Title: Xenopus tropicalis ddx1 ATP-dependent RNA helicase DDX1

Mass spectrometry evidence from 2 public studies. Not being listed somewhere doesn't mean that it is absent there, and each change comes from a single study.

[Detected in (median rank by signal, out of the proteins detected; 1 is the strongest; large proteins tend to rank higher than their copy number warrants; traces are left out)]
- embryo	rank 360 of 1900 (1 study)
- toe tip	rank 1300 of 2300 (1 study)
- back skin	rank 1400 of 2100 (1 study)
- toe tip with claw	rank 1400 of 2100 (1 study)